## Drosophila melanogaster eIF2A, Eukaryotic translation initiation factor 2A

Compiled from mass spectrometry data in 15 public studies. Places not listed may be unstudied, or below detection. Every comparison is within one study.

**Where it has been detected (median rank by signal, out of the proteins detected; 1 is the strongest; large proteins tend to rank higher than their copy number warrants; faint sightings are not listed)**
  embryo — rank 740 of 1600 (1 study)
  testis — rank 1500 of 5700 (1 study)
  head — rank 1600 of 5800 (2 studies, 810 to 2400)
  preblastoderm embryo extract — rank 1200 of 2500 (1 study)
  midgut — rank 1100 of 1900 (2 studies, 760 to 1500)
  larva — rank 1900 of 5100 (2 studies, 1600 to 2100)
  S2R+ cells — rank 2100 of 4200 (1 study)
  whole body — rank 2300 of 4900 (2 studies, 1600 to 3100)
  prepupa — rank 3100 of 6900 (1 study)

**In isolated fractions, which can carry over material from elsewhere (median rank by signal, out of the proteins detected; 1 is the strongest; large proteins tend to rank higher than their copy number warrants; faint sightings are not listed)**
  L2-4 cells, chromatin — rank 490 of 3400 (1 study)
  L2-4 cells, soluble nuclear extract — rank 830 of 3800 (1 study)
  embryo, nucleus — rank 860 of 3600 (1 study)
  S2 cells, lipid droplets — rank 1200 of 4100 (1 study)

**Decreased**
  fat body of third instar Drosophila melanogaster larvae; POLγ exonuclease-deficient mtDNA mutator vs tamas wild-type control: 1.5x (n=4)
  whole third instar Drosophila melanogaster larvae; POLγ exonuclease-deficient mtDNA mutator vs tamas wild-type control: 1.7x (n=4)

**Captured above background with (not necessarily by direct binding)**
  oligo-dT polyA+ RNA pull-downs from Drosophila S2 cells; UV crosslinked vs non-crosslinked: 8.3x (n=3)
  oligo-dT polyA+ RNA pull-downs from Drosophila S2 cells; formaldehyde crosslinked vs non-crosslinked: 5.3x (n=3)